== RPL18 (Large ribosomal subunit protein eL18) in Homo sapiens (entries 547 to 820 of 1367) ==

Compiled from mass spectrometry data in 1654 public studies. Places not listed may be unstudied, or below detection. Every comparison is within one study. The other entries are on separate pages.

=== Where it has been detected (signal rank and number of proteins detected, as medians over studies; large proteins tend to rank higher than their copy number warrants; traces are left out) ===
  OKF6/TERT1 cells: no. 440 of 4100 (1 study)
  anterior lens capsule: no. 500 of 5500 (1 study)
  meningioma: no. 310 of 2100 (1 study)
  glioblastoma tumor: no. 380 of 3100 (1 study)
  lung adenocarcinoma cells: no. 520 of 5600 (3 studies, 55 to 2900)
  HFFF-TERT fibroblasts (Homo sapiens with Vaccinia virus): no. 570 of 6900 (2 studies, 430 to 720)
  skin mast cells: no. 380 of 2900 (1 study)
  skin: no. 370 of 2900 (13 studies, middle half 300 to 490)
  bone marrow plasma cells: no. 490 of 4900 (2 studies, 110 to 870)
  HFFF-TERT fibroblasts: no. 580 of 6900 (2 studies, 420 to 740)
  RMG-1 cells: no. 350 of 2500 (1 study)
  T47D cells: no. 460 of 4300 (8 studies, middle half 150 to 850)
  ovary: no. 420 of 3600 (2 studies, 370 to 480)
  GAMG cells: no. 590 of 7000 (2 studies, 190 to 990)
  NB4 cells: no. 500 of 4900 (2 studies, 250 to 750)
  fibroblasts (Homo sapiens with human cytomegalovirus): no. 580 of 6600 (1 study)
  ReN-derived astrocytes: no. 340 of 2300 (1 study)
  BPH1 cells: no. 280 of 1600 (1 study)
  HPAC cells: no. 350 of 2400 (3 studies, 160 to 400)
  CHME3 cells: no. 440 of 3800 (1 study)
  LNCaP-abl cells: no. 320 of 1900 (1 study)
  MAST109 cells: no. 680 of 8700 (1 study)
  gastric tumor tissue immune cells: no. 300 of 1600 (1 study)
  high-grade glioma: no. 430 of 3500 (2 studies, 260 to 600)
  A549 cells (Homo sapiens with Human adenovirus C serotype 5): no. 550 of 5600 (1 study)
  ventricular zone: no. 370 of 2600 (1 study)
  SeAx cells: no. 430 of 3500 (1 study)
  3D bone model: no. 430 of 3300 (1 study)
  jejunal mucosa: no. 590 of 6400 (1 study)
  UPMM3 cells: no. 420 of 3200 (1 study)
  tubulointerstitium: no. 270 of 1300 (1 study)
  valve interstitial cells: no. 660 of 7600 (1 study)
  trigeminal ganglion: no. 360 of 2300 (1 study)
  Mast97 cells: no. 710 of 8700 (1 study)
  pancreatic neuroendocrine neoplasm: no. 630 of 7000 (1 study)
  lateral ganglionic eminence: no. 210 of 770 (1 study)
  iPSC-derived myoblasts: no. 580 of 5700 (1 study)
  KM12 cells: no. 560 of 5500 (2 studies, 100 to 1000)
  monocyte-derived dendritic cells: no. 350 of 2100 (1 study)
  astrocytes (Homo sapiens with Human immunodeficiency virus 1 with Severe acute respiratory syndrome coronavirus 2): no. 570 of 5600 (1 study)
  gingiva: no. 290 of 1400 (1 study)
  iPSC-derived midbrain dopaminergic neurons: no. 640 of 6800 (2 studies, 160 to 1100)
  striatum: no. 220 of 840 (1 study)
  astrocytes (Homo sapiens with Severe acute respiratory syndrome coronavirus 2): no. 580 of 5600 (1 study)
  UM-UC-3 cells: no. 500 of 4100 (2 studies, 170 to 830)
  CD4+CCR6+ T cells: no. 550 of 5000 (1 study)
  arterial media: no. 200 of 670 (1 study)
  Ewing sarcoma xenograft tumors (Homo sapiens with Mus musculus): no. 590 of 5600 (1 study)
  alveoli: no. 300 of 1400 (1 study)
  cortical plate: no. 400 of 2600 (1 study)
  cancer-associated fibroblasts: no. 650 of 6700 (2 studies, 230 to 1100)
  glioblastoma: no. 470 of 3400 (8 studies, middle half 340 to 740)
  substantia nigra: no. 560 of 4800 (3 studies, 520 to 640)
  thoracic aorta: no. 660 of 6800 (1 study)
  tumor: no. 630 of 6200 (1 study)
  RPTEC/TERT1 cells: no. 460 of 3300 (2 studies, 170 to 760)
  perirhinal cortex: no. 570 of 4900 (1 study)
  HFFF2 cells (Homo sapiens with Human betaherpesvirus 5): no. 670 of 6800 (1 study)
  cerebellar white matter: no. 240 of 890 (1 study)
  jejunal enterocytes: no. 640 of 6200 (1 study)
  brown adipocytes: no. 450 of 3100 (1 study)
  thymus: no. 450 of 3100 (1 study)
  sperm: no. 470 of 3300 (8 studies, middle half 350 to 710)
  2-cell embryo: no. 640 of 6100 (1 study)
  Caco-2 cells (Homo sapiens with Severe acute respiratory syndrome coronavirus 2): no. 590 of 5100 (4 studies, 140 to 860)
  SNU-423 cells: no. 670 of 6600 (1 study)
  iPSC-derived neural stem cells (Homo sapiens with Zika virus): no. 320 of 1500 (1 study)
  skeletal muscle myotubes: no. 490 of 3400 (2 studies, 110 to 870)
  SW480 and SW620 cells: no. 510 of 3700 (1 study)
  bone marrow stromal cells: no. 450 of 2800 (2 studies, 330 to 570)
  decidua: no. 370 of 1900 (1 study)
  adipose tissue mast cells: no. 460 of 3000 (1 study)
  heart: no. 450 of 2800 (5 studies, 410 to 520)
  pluripotent stem cell-derived neurons: no. 540 of 4100 (1 study)
  iPSC-derived neural stem cells (Homo sapiens with Dengue virus): no. 330 of 1500 (1 study)
  cerebellar cortex: no. 240 of 790 (1 study)
  pancreatic stroma: no. 390 of 2000 (1 study)
  SCC13 cells: no. 570 of 4400 (1 study)
  A549 cells (Homo sapiens with Severe acute respiratory syndrome coronavirus 2): no. 550 of 4100 (4 studies, 290 to 900)
  pericytes (Homo sapiens with Human immunodeficiency virus 1 with Severe acute respiratory syndrome coronavirus 2): no. 700 of 6500 (1 study)
  SNU-C5 cells (Homo sapiens with Escherichia coli): no. 830 of 9100 (1 study)
  AC16 cells (Homo sapiens with Severe acute respiratory syndrome coronavirus 2): no. 580 of 4400 (1 study)
  glomeruli: no. 350 of 1600 (3 studies, 170 to 570)
  monocytes: no. 470 of 2900 (4 studies, 320 to 550)
  UPMM2 cells: no. 480 of 3000 (1 study)
  monocytes (Homo sapiens with Zika virus): no. 470 of 2800 (1 study)
  macrophages: no. 530 of 3600 (2 studies, 500 to 560)
  prostate: no. 360 of 1600 (4 studies, 200 to 1500)
  dermal microvascular endothelial cells: no. 720 of 6700 (2 studies, 120 to 1300)
  brainstem: no. 560 of 4000 (1 study)
  T2 cells: no. 610 of 4700 (1 study)
  KARPAS-45 cells: no. 520 of 3400 (1 study)
  3D intestinal model (Homo sapiens with Entamoeba histolytica): no. 310 of 1200 (1 study)
  Hep3B2.1-7 cells: no. 730 of 6600 (1 study)
  NALM-6 cells: no. 810 of 8100 (1 study)
  lung: no. 510 of 3200 (10 studies, middle half 370 to 570)
  glomerulus: no. 390 of 1800 (5 studies, 74 to 750)
  IMR-32 cells: no. 510 of 3200 (1 study)
  frontal lobe: no. 490 of 3000 (1 study)
  Huh7 cells (Homo sapiens with MERS coronavirus): no. 750 of 6900 (1 study)
  iPSC-derived cortical neurons: no. 670 of 5500 (2 studies, 89 to 1300)
  subcutaneous adipose tissue: no. 570 of 3900 (3 studies, 520 to 1600)
  thyroid: no. 400 of 1900 (3 studies, 390 to 810)
  MDA-MB-435 cells: no. 410 of 2000 (1 study)
  SNU-C5 cells: no. 810 of 8000 (1 study)
  pancreatic tumor: no. 650 of 5100 (4 studies, 550 to 980)
  fibroblasts (Homo sapiens with Human betaherpesvirus 5): no. 760 of 6900 (1 study)
  gastric tumor tissue: no. 350 of 1500 (1 study)
  NCI-H1650 cells: no. 530 of 3300 (1 study)
  kidney tubular epithelial cells: no. 880 of 9200 (1 study)
  astrocytes: no. 580 of 4000 (3 studies, 91 to 1300)
  chorionic villi: no. 310 of 1100 (2 studies, 290 to 340)
  3D intestinal model: no. 300 of 1100 (1 study)
  olfactory bulb: no. 540 of 3300 (1 study)
  esophagus: no. 490 of 2800 (6 studies, 190 to 850)
  RPMI-8226 cells: no. 660 of 4900 (3 studies, 180 to 720)
  epidermis of skin equivalent: no. 570 of 3700 (1 study)
  colon mucosa: no. 580 of 3700 (4 studies, 360 to 860)
  coronary artery endothelial cells: no. 590 of 3900 (4 studies, 120 to 1500)
  HFFF2 cells: no. 780 of 6700 (1 study)
  BT-549 cells: no. 730 of 5900 (4 studies, 120 to 1500)
  HEK293T cells (Homo sapiens with Human immunodeficiency virus 1): no. 270 of 800 (1 study)
  placental villi (Homo sapiens with Zika virus): no. 550 of 3200 (1 study)
  1BR3-hTERT cells: no. 830 of 7400 (1 study)
  bladder cancer cell lines: no. 680 of 4900 (1 study)
  ileal surface epithelium: no. 320 of 1100 (1 study)
  subplate: no. 280 of 830 (1 study)
  dorsal subventricular zone: no. 270 of 770 (1 study)
  head and neck squamous cell carcinoma tumor: no. 940 of 9200 (1 study)
  cortical neurons: no. 460 of 2200 (1 study)
  cervix: no. 210 of 460 (1 study)
  KMS-34 cells: no. 680 of 4700 (1 study)
  breast: no. 480 of 2300 (6 studies, 300 to 700)
  foreskin fibroblasts: no. 550 of 3000 (3 studies, 160 to 1400)
  pericytes (Homo sapiens with Severe acute respiratory syndrome coronavirus 2): no. 810 of 6500 (1 study)
  coronary artery smooth muscle cells: no. 610 of 3600 (2 studies, 560 to 650)
  intervertebral disc: no. 380 of 1400 (1 study)
  low-grade serous ovarian cancer cells: no. 590 of 3400 (1 study)
  nasal epithelium ALI culture (Homo sapiens with Severe acute respiratory syndrome coronavirus 2): no. 660 of 4300 (1 study)
  osteoblasts: no. 850 of 7100 (1 study)
  MCF7-TR cells: no. 360 of 1300 (1 study)
  MO3.13 cells: no. 440 of 1800 (4 studies, 110 to 730)
  pheochromocytoma cells: no. 620 of 3600 (1 study)
  carotid atherosclerotic plaque: no. 570 of 3000 (2 studies, 390 to 750)
  RD cells (Homo sapiens with Enterovirus A71): no. 530 of 2600 (1 study)
  iPS cells: no. 600 of 3400 (5 studies, 31 to 1100)
  nasal epithelium ALI culture: no. 690 of 4300 (1 study)
  mammary gland: no. 320 of 950 (1 study)
  cortical organoids: no. 730 of 4800 (5 studies, 280 to 1700)
  WI-38 cells: no. 530 of 2500 (1 study)
  stem cell-derived islets: no. 720 of 4700 (1 study)
  ARPE-19 cells: no. 870 of 6600 (2 studies, 210 to 1500)
  Hs 578T cells: no. 800 of 5600 (2 studies, 550 to 1100)
  paraganglioma: no. 640 of 3500 (1 study)
  RERF-LC-KJ cells: no. 620 of 3300 (1 study)
  MDA-MB-415 cells: no. 690 of 4000 (1 study)
  WPMY-1 cells: no. 610 of 3100 (1 study)
  iPSC-derived neural cells: no. 1000 of 8300 (1 study)
  skull bone marrow: no. 730 of 4300 (1 study)
  intestinal epithelial cell monolayers: no. 820 of 5500 (1 study)
  spinal cord: no. 320 of 820 (1 study)
  HFFF-TERT fibroblasts (Homo sapiens with Human betaherpesvirus 5): no. 940 of 7000 (2 studies, 660 to 1200)
  trophoblast stem cells: no. 810 of 5200 (2 studies, 150 to 1500)
  cartilage chondrocytes: no. 620 of 3100 (1 study)
  PeTa cells: no. 680 of 3700 (1 study)
  peripheral blood leukocytes: no. 720 of 4100 (1 study)
  right atrium: no. 820 of 5200 (2 studies, 780 to 850)
  adipocytes: no. 690 of 3700 (2 studies, 460 to 920)
  WaGa cells (Homo sapiens with Merkel cell polyomavirus): no. 730 of 4200 (1 study)
  BeWo b30 cells: no. 720 of 4000 (1 study)
  MDA-MB-436 cells: no. 460 of 1600 (1 study)
  endothelial cells: no. 590 of 2700 (2 studies, 110 to 1100)
  THP-1 macrophages (Homo sapiens with Vaccinia virus): no. 970 of 7200 (1 study)
  tumor interstitial fluid: no. 540 of 2200 (1 study)
  iPSC-derived skeletal muscle cells: no. 390 of 1200 (1 study)
  anus: no. 590 of 2600 (1 study)
  chronic lymphocytic leukemia cells: no. 740 of 4000 (2 studies, 150 to 1300)
  kidney cortex: no. 650 of 3100 (3 studies, 24 to 670)
  renal proximal tubular epithelial cells: no. 1000 of 7500 (1 study)
  pancreatic tumor stroma: no. 510 of 1900 (1 study)
  CD34+ bone marrow cells: no. 750 of 4100 (1 study)
  metastatic tumor: no. 540 of 2100 (1 study)
  gastric tumor stroma: no. 470 of 1500 (1 study)
  urothelial tumor cells: no. 730 of 3700 (1 study)
  upper respiratory tract swabs (Homo sapiens with Severe acute respiratory syndrome coronavirus 2): no. 420 of 1200 (1 study)
  urothelial cells (Homo sapiens with BK polyomavirus): no. 1000 of 7500 (1 study)
  right atrial appendage: no. 750 of 3900 (1 study)
  peripheral blood mononuclear cells: no. 930 of 5900 (5 studies, 160 to 2100)
  HCCLM3 cells: no. 920 of 5800 (1 study)
  renal proximal tubular epithelial cells (Homo sapiens with BK polyomavirus): no. 1000 of 7500 (1 study)
  urothelial cells: no. 1000 of 7500 (1 study)
  seminal vesicle: no. 520 of 1800 (1 study)
  ACH-3P cells: no. 620 of 2600 (1 study)
  left atrium: no. 880 of 5300 (1 study)
  vertebral bone: no. 230 of 360 (1 study)
  dermal interstitial fluid: no. 440 of 1300 (1 study)
  thrombus: no. 600 of 2300 (1 study)
  saliva: no. 390 of 960 (2 studies, 300 to 470)
  fibroblasts (Homo sapiens with Murine respirovirus): no. 1100 of 7300 (1 study)
  HFFF-TERT fibroblasts (Homo sapiens with human cytomegalovirus): no. 950 of 5800 (1 study)
  colon submucosa/wall: no. 690 of 3000 (1 study)
  HCC1937 cells: no. 800 of 4100 (1 study)
  motor cortex: no. 700 of 3000 (1 study)
  ABC-1 cells: no. 730 of 3300 (1 study)
  MSTO-211H spheroids: no. 240 of 360 (1 study)
  sonicate fluid: no. 550 of 1900 (2 studies, 470 to 630)
  osteosarcoma cells: no. 1100 of 7100 (1 study)
  intestine: no. 620 of 2400 (2 studies, 75 to 1200)
  urinary bladder: no. 710 of 3100 (2 studies, 410 to 1000)
  placenta: no. 510 of 1600 (3 studies, 370 to 600)
  HK-2 cells (Homo sapiens with Severe acute respiratory syndrome coronavirus 2): no. 840 of 4300 (1 study)
  soleus muscle: no. 880 of 4700 (2 studies, 840 to 910)
  urothelial tumoroids: no. 800 of 3800 (1 study)
  tear fluid: no. 670 of 2700 (6 studies, 500 to 1700)
  LN-229 cells: no. 580 of 2000 (2 studies, 190 to 970)
  RC-K8 cells: no. 1200 of 7800 (1 study)
  TEX cells: no. 1100 of 6800 (1 study)
  skull: no. 850 of 4200 (2 studies, 440 to 1300)
  MOLT-4 cells: no. 980 of 5600 (2 studies, 400 to 1600)
  KBM-7 cells: no. 1100 of 7500 (1 study)
  tumor-associated macrophages: no. 900 of 4700 (2 studies, 560 to 1200)
  femoral artery: no. 800 of 3600 (1 study)
  B cells: no. 720 of 2900 (3 studies, 260 to 1400)
  NB1 cells: no. 1200 of 8300 (2 studies, 130 to 2300)
  liver microtissues: no. 480 of 1300 (1 study)
  lung fibroblasts on scaffold: no. 260 of 390 (1 study)
  left ventricle: no. 950 of 5000 (5 studies, 820 to 1100)
  liver spheroids: no. 820 of 3700 (2 studies, 620 to 1000)
  endometrial stromal cells: no. 480 of 1300 (1 study)
  brain: no. 930 of 4700 (5 studies, 490 to 1400)
  oral squamous cell carcinoma tissue: no. 560 of 1700 (1 study)
  cultured breast cell line: no. 1200 of 6900 (1 study)
  interventricular septum: no. 1000 of 5400 (1 study)
  HLE-B3 cells: no. 950 of 4600 (1 study)
  iPSC-derived cardioids: no. 950 of 4600 (1 study)
  testis: no. 870 of 3900 (2 studies, 400 to 1300)
  cerebral cortex: no. 950 of 4600 (6 studies, 160 to 1400)
  meninges: no. 740 of 2800 (2 studies)
  Patu-T cells: no. 740 of 2800 (1 study)
  left ventricle myocardium: no. 600 of 1800 (2 studies, 460 to 750)
  BT12 cells: no. 690 of 2400 (1 study)
  parietal cortex: no. 870 of 3700 (1 study)
  saliva (microbial community with Homo sapiens): no. 480 of 1100 (1 study)
  pancreatic duct-like organoids: no. 1000 of 5200 (2 studies)
  GP2d cells: no. 1100 of 6200 (1 study)
  iPSC-derived neuronal cells: no. 1300 of 7600 (1 study)
  heart left ventricle: no. 810 of 3100 (5 studies, 560 to 1600)
  A549-hACE2 cells (Homo sapiens with Severe acute respiratory syndrome coronavirus 2): no. 1200 of 6700 (1 study)
  appendix: no. 670 of 2000 (1 study)
  mitral valve: no. 810 of 3000 (1 study)
  A549-hACE2 cells: no. 1200 of 6700 (1 study)
  giant cell tumor of bone cells: no. 1300 of 7000 (1 study)
  SNU-475 cells: no. 480 of 1000 (1 study)
  prostate tumor xenograft: no. 590 of 1500 (1 study)
  meibomian gland carcinoma cells: no. 930 of 3800 (1 study)
  sural nerve: no. 460 of 920 (1 study)
  hippocampus: no. 990 of 4200 (3 studies, 580 to 2400)
  cerebellum: no. 940 of 3700 (4 studies, 610 to 1400)
  nasal mucosa: no. 980 of 4000 (1 study)
  proximal tubular epithelial cells: no. 1200 of 6400 (1 study)
  cervical squamous cell carcinoma cells: no. 1300 of 6300 (1 study)
  SCaBER cells: no. 1200 of 5400 (1 study)
  skin-derived mast cells: no. 1000 of 4100 (1 study)
  aortic valve: no. 980 of 3800 (1 study)
  OSU-CLL cells: no. 460 of 840 (1 study)
  medulloblastoma: no. 1400 of 7700 (2 studies, 220 to 2600)
  dental plaque (microbial community with Homo sapiens): no. 790 of 2500 (1 study)
  pancreatic cancer cell lines: no. 950 of 3500 (1 study)
  blood neutrophils: no. 1000 of 4000 (7 studies, 720 to 1600)
  HCC38 cells: no. 500 of 960 (1 study)
  hippocampal graft (Homo sapiens with Mus musculus): no. 1400 of 7600 (1 study)
  BT-20 cells: no. 1300 of 6000 (2 studies, 290 to 2200)
  SUIT-2.028 cells: no. 680 of 1700 (1 study)
  oocytes: no. 710 of 1900 (1 study)